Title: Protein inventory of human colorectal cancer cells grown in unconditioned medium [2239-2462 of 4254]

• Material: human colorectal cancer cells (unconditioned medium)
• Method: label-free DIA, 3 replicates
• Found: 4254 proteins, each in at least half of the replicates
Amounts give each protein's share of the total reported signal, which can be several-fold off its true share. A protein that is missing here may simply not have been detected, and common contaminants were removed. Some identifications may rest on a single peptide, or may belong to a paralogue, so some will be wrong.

rank	symbol	description	amount (ppm)
2239	CDC123	Translation initiation factor eIF2 assembly protein	36
2240	BCL10	B-cell lymphoma/leukemia 10	36
2241	SMC1A	Structural maintenance of chromosomes protein 1A	36
2242	AQR	RNA helicase aquarius	36
2243	SMAP	Small acidic protein	36
2244	SREK1	Splicing regulatory glutamine/lysine-rich protein 1	36
2245	EGLN1	Egl nine homolog 1	36
2246	POLR1C	DNA-directed RNA polymerases I and III subunit RPAC1	36
2247	APOO	MICOS complex subunit MIC26	36
2248	LGALSL	Galectin-related protein	36
2249	SSU72	RNA polymerase II subunit A C-terminal domain phosphatase SSU72	36
2250	UBL4A	Ubiquitin-like protein 4A	36
2251	CPNE1	Copine-1	36
2252	MYH14	Myosin-14	36
2253	BRD2	Bromodomain-containing protein 2	36
2254	RNPS1	RNA-binding protein with serine-rich domain 1	36
2255	DPYSL3	Dihydropyrimidinase-related protein 3	36
2256	SYMPK	Symplekin	36
2257	WDR43	WD repeat-containing protein 43	36
2258	POLRMT	DNA-directed RNA polymerase, mitochondrial	36
2259	PAF1	RNA polymerase II-associated factor 1 homolog	36
2260	HTRA2	Serine protease HTRA2, mitochondrial	36
2261	TPM1	Tropomyosin alpha-1 chain	36
2262	CUL1	Cullin-1	36
2263	KRR1	KRR1 small subunit processome component homolog	36
2264	ARHGEF12	Rho guanine nucleotide exchange factor 12	36
2265	GALM	Galactose mutarotase	36
2266	SNCG	Gamma-synuclein	36
2267	PDXK	Pyridoxal kinase	36
2268	TIMM8A	Mitochondrial import inner membrane translocase subunit Tim8 A	36
2269	RNF126	E3 ubiquitin-protein ligase RNF126	36
2270	FAK	Focal adhesion kinase 1	35
2271	DDX41	Probable ATP-dependent RNA helicase DDX41	35
2272	GFM1	Elongation factor G, mitochondrial	35
2273	SKIC8	Superkiller complex protein 8	35
2274	BYSL	Bystin	35
2275	TM7SF2	Delta(14)-sterol reductase TM7SF2	35
2276	IFITM1/IFITM3/IFITM2	Interferon-induced transmembrane protein 1	35
2277	DNAJC11	DnaJ homolog subfamily C member 11	35
2278	MPZL1	Myelin protein zero-like protein 1	35
2279	UTP14A	U3 small nucleolar RNA-associated protein 14 homolog A	35
2280	TERF2IP	Telomeric repeat-binding factor 2-interacting protein 1	35
2281	MRPL4	Large ribosomal subunit protein uL4m	35
2282	TBC1D15	TBC1 domain family member 15	35
2283	NFYB	Nuclear transcription factor Y subunit beta	35
2284	KLHDC4	Kelch domain-containing protein 4	35
2285	PRPSAP1	Phosphoribosyl pyrophosphate synthase-associated protein 1	35
2286	NACC1	Nucleus accumbens-associated protein 1	35
2287	HMGCL	Hydroxymethylglutaryl-CoA lyase, mitochondrial	35
2288	GATAD2B	Transcriptional repressor p66-beta	35
2289	STAM	Signal transducing adapter molecule 1	35
2290	TRIOBP	TRIO and F-actin-binding protein	35
2291	CPD	Carboxypeptidase D	35
2292	HIBCH	3-hydroxyisobutyryl-CoA hydrolase, mitochondrial	35
2293	SIAE	Sialate O-acetylesterase	34
2294	GBE1	1,4-alpha-glucan-branching enzyme	34
2295	CLPB	Mitochondrial disaggregase	34
2296	SS18	Protein SSXT	34
2297	MRPL22	Large ribosomal subunit protein uL22m	34
2298	PPP1R10	Serine/threonine-protein phosphatase 1 regulatory subunit 10	34
2299	NTMT1	N-terminal Xaa-Pro-Lys N-methyltransferase 1	34
2300	SEC62	Translocation protein SEC62	34
2301	MYH10	Myosin-10	34
2302	FIP1L1	Pre-mRNA 3'-end-processing factor FIP1	34
2303	CWC15	Spliceosome-associated protein CWC15 homolog	34
2304	DIDO1	Death-inducer obliterator 1	34
2305	HDDC2	5'-deoxynucleotidase HDDC2	34
2306	RTCA	RNA 3'-terminal phosphate cyclase	34
2307	PREB	Guanine nucleotide-exchange factor SEC12	34
2308	WDR75	WD repeat-containing protein 75	34
2309	USP9X	Ubiquitin carboxyl-terminal hydrolase 9X	34
2310	GOLM2	Protein GOLM2	34
2311	MINPP1	Multiple inositol polyphosphate phosphatase 1	34
2312	SAMHD1	Deoxynucleoside triphosphate triphosphohydrolase SAMHD1	34
2313	NFKB2	Nuclear factor NF-kappa-B p100 subunit	34
2314	DTD1	D-aminoacyl-tRNA deacylase 1	34
2315	DBR1	Lariat debranching enzyme	34
2316	DPP7	Dipeptidyl peptidase 2	34
2317	P4HA2	Prolyl 4-hydroxylase subunit alpha-2	34
2318	RALA	Ras-related protein Ral-A	34
2319	SNX9	Sorting nexin-9	34
2320	PRP4K	Serine/threonine-protein kinase PRP4 homolog	34
2321	AP2A2	AP-2 complex subunit alpha-2	34
2322	RAB18	Ras-related protein Rab-18	34
2323	EMC2	ER membrane protein complex subunit 2	34
2324	COPG2	Coatomer subunit gamma-2	34
2325	PUS7	Pseudouridylate synthase 7 homolog	34
2326	ROCK2	Rho-associated protein kinase 2	34
2327	EPS8	Epidermal growth factor receptor kinase substrate 8	33
2328	PSMD10	26S proteasome non-ATPase regulatory subunit 10	33
2329	C12orf57	Protein C10	33
2330	AP1M2	AP-1 complex subunit mu-2	33
2331	DPF2	Zinc finger protein ubi-d4	33
2332	GATAD2A	Transcriptional repressor p66-alpha	33
2333	KIF2A	Kinesin-like protein KIF2A	33
2334	KLC3	Kinesin light chain 3	33
2335	B4DQN8	cDNA FLJ50056, highly similar to Homo sapiens BAT2 domain containing 1 (BAT2D1), mRNA	33
2336	TIMELESS	Protein timeless homolog	33
2337	NDUFA12	NADH dehydrogenase [ubiquinone] 1 alpha subcomplex subunit 12	33
2338	HSPA14	Heat shock 70 kDa protein 14	33
2339	ST14	Suppressor of tumorigenicity 14 protein	33
2340	GTF2B	Transcription initiation factor IIB	33
2341	RAP2B	Ras-related protein Rap-2b	33
2342	REEP6	Receptor expression-enhancing protein 6	33
2343	RPAP3	RNA polymerase II-associated protein 3	33
2344	TMEM43	Transmembrane protein 43	33
2345	POLR1E	DNA-directed RNA polymerase I subunit RPA49	33
2346	EPS15L1	Epidermal growth factor receptor substrate 15-like 1	33
2347	PDXDC1	Pyridoxal dependent decarboxylase domain containing 1	33
2348	CCDC51	Mitochondrial potassium channel	33
2349	PKN3	Serine/threonine-protein kinase N3	33
2350	CRNKL1	Crooked neck-like protein 1	33
2351	PKN2	Serine/threonine-protein kinase N2	33
2352	CISD1	CDGSH iron-sulfur domain-containing protein 1	33
2353	SEC31A	Protein transport protein Sec31A	33
2354	WDR33	pre-mRNA 3' end processing protein WDR33	33
2355	ERGIC3	Endoplasmic reticulum-Golgi intermediate compartment protein 3	33
2356	PAK1	Serine/threonine-protein kinase PAK 1	32
2357	GIPC1	PDZ domain-containing protein GIPC1	32
2358	FAM50A	Protein FAM50A	32
2359	IFT27	Intraflagellar transport protein 27 homolog	32
2360	SORL1	Sortilin-related receptor	32
2361	MRPL44	Large ribosomal subunit protein mL44	32
2362	FUCA1	Tissue alpha-L-fucosidase	32
2363	SMARCA4	SWI/SNF-related matrix-associated actin-dependent regulator of chromatin subfamily A member 4	32
2364	MAP1S	Microtubule-associated protein 1S	32
2365	NDUFB1	NADH dehydrogenase [ubiquinone] 1 beta subcomplex subunit 1	32
2366	RPS6KA3	Ribosomal protein S6 kinase alpha-3	32
2367	SAMM50	Sorting and assembly machinery component 50 homolog	32
2368	GNPDA2	Glucosamine-6-phosphate deaminase 2	32
2369	TAPBP	Tapasin	32
2370	RPS6KA4	Ribosomal protein S6 kinase alpha-4	32
2371	CPSF2	Cleavage and polyadenylation specificity factor subunit 2	32
2372	FAHD2A	Oxaloacetate tautomerase FAHD2A, mitochondrial	32
2373	B3KMX1	cDNA FLJ12848 fis, clone NT2RP2003391, highly similar to Transportin-3	32
2374	NAA10	N-alpha-acetyltransferase 10	32
2375	RNF114	E3 ubiquitin-protein ligase RNF114	32
2376	KPNA1	Importin subunit alpha-5	32
2377	NRGN	Neurogranin	32
2378	PTGR2	Prostaglandin reductase 2	32
2379	RBP7	Retinoid-binding protein 7	32
2380	POP1	Ribonucleases P/MRP protein subunit POP1	32
2381	SRA1	Steroid receptor RNA activator 1	31
2382	SPIN1	Spindlin-1	31
2383	UBAP2	Ubiquitin-associated protein 2	31
2384	NSA2	Ribosome biogenesis protein NSA2 homolog	31
2385	TUBG1	Tubulin gamma-1 chain	31
2386	SAR1B	Small COPII coat GTPase SAR1B	31
2387	CSTF1	Cleavage stimulation factor subunit 1	31
2388	GMPR2	GMP reductase 2	31
2389	NAPG	Gamma-soluble NSF attachment protein	31
2390	CMC2	COX assembly mitochondrial protein 2 homolog	31
2391	NUMB	Protein numb homolog	31
2392	ACAA1	3-ketoacyl-CoA thiolase, peroxisomal	31
2393	NFIC	Nuclear factor 1 C-type	31
2394	LARS2	Leucine--tRNA ligase, mitochondrial	31
2395	HGH1	Protein HGH1 homolog	31
2396	EIPR1	EARP and GARP complex-interacting protein 1	31
2397	RAP1B	Ras-related protein Rap-1b	31
2398	KDM3B	Lysine-specific demethylase 3B	31
2399	NCAPD2	Condensin complex subunit 1	31
2400	LACTB2	Endoribonuclease LACTB2	31
2401	RNF2	E3 ubiquitin-protein ligase RING2	31
2402	TP53I11	Tumor protein p53-inducible protein 11	31
2403	YLPM1	YLPM1 protein	31
2404	BLOC1S2	Biogenesis of lysosome-related organelles complex 1 subunit 2	31
2405	RPUSD2	Pseudouridylate synthase RPUSD2	31
2406	MRPL40	Large ribosomal subunit protein mL40	31
2407	DCAF1	DDB1- and CUL4-associated factor 1	31
2408	SRSF10	Serine/arginine-rich splicing factor 10	31
2409	GPKOW	G-patch domain and KOW motifs-containing protein	31
2410	TFB1M	Dimethyladenosine transferase 1, mitochondrial	31
2411	SMCHD1	Structural maintenance of chromosomes flexible hinge domain-containing protein 1	31
2412	ZFPL1	Zinc finger protein-like 1	31
2413	DKFZp686H16220	Uncharacterized protein DKFZp686H16220	31
2414	SH3KBP1	SH3 domain-containing kinase-binding protein 1	31
2415	FOXK1	Forkhead box protein K1	31
2416	ANKMY2	Ankyrin repeat and MYND domain-containing protein 2	31
2417	CDS2	Phosphatidate cytidylyltransferase 2	31
2418	DNMBP	Dynamin-binding protein	30
2419	MALT1	Mucosa-associated lymphoid tissue lymphoma translocation protein 1	30
2420	NUFIP2	FMR1-interacting protein NUFIP2	30
2421	LARP7	La-related protein 7	30
2422	BUD31	Protein BUD31 homolog	30
2423	DCPS	m7GpppX diphosphatase	30
2424	HUWE1	HECT-type E3 ubiquitin transferase	30
2425	MRPL2	Large ribosomal subunit protein uL2m	30
2426	RRP15	RRP15-like protein	30
2427	RAP1GDS1	Rap1 GTPase-GDP dissociation stimulator 1	30
2428	PRCP	Lysosomal Pro-X carboxypeptidase	30
2429	MPDU1	Mannose-P-dolichol utilization defect 1 isoform 4	30
2430	PSME4	Proteasome activator complex subunit 4	30
2431	ATXN7L3B	Ataxin-7-like protein 3B	30
2432	DHX16	Pre-mRNA-splicing factor ATP-dependent RNA helicase DHX16	30
2433	ALDH16A1	Aldehyde dehydrogenase family 16 member A1	30
2434	GALNT2	Polypeptide N-acetylgalactosaminyltransferase 2	30
2435	TAF10	Transcription initiation factor TFIID subunit 10	30
2436	SELENOI	Ethanolaminephosphotransferase 1	30
2437	PNPLA6	Patatin-like phospholipase domain-containing protein 6	30
2438	SPRY4	Protein sprouty homolog 4	30
2439	ARHGAP29	Rho GTPase-activating protein 29	30
2440	NMD3	60S ribosomal export protein NMD3	30
2441	RBM34	RNA-binding protein 34	30
2442	SRPK2	SRSF protein kinase 2	30
2443	TGM2	Protein-glutamine gamma-glutamyltransferase 2	30
2444	RNF40	E3 ubiquitin-protein ligase BRE1B	30
2445	UTP15	U3 small nucleolar RNA-associated protein 15 homolog	30
2446	ADAM10	Disintegrin and metalloproteinase domain-containing protein 10	30
2447	CAB39	Calcium-binding protein 39	29
2448	ORC2	Origin recognition complex subunit 2	29
2449	GIGYF2	GRB10-interacting GYF protein 2	29
2450	RNF20	E3 ubiquitin-protein ligase BRE1A	29
2451	CCS	Copper chaperone for superoxide dismutase	29
2452	POLDIP2	Polymerase delta-interacting protein 2	29
2453	OPA1	Dynamin-like GTPase OPA1, mitochondrial	29
2454	UFL1	E3 UFM1-protein ligase 1	29
2455	SMPD4	Sphingomyelin phosphodiesterase 4	29
2456	ERMP1	Endoplasmic reticulum metallopeptidase 1	29
2457	MTOR	Serine/threonine-protein kinase mTOR	29
2458	HIF1AN	Hypoxia-inducible factor 1-alpha inhibitor	29
2459	NR2C2AP	Nuclear receptor 2C2-associated protein	29
2460	MRPL16	Large ribosomal subunit protein uL16m	29
2461	FAM169A	Soluble lamin-associated protein of 75 kDa	29
2462	NCKAP1	Nck-associated protein 1	29